Title: At3g13677 Uncharacterized protein, Arabidopsis thaliana

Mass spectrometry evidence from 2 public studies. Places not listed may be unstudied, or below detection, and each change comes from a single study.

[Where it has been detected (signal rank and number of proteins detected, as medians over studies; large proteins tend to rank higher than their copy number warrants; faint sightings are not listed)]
  whole plant | no. 5200 of 8500 (2 studies, 3400 to 7000)

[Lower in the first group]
  nitrogen starvation vs control with nitrogen, in Arabidopsis thaliana Col-0 plants: 2.5× (n=4)
  nitrogen starvation vs control with nitrogen, in atg5 knockout, in Arabidopsis thaliana plants: 2.9× (n=4)
  nitrogen starvation vs control with nitrogen, in atg8 nine-gene mutant, in Arabidopsis thaliana plants: 2.9× (n=4)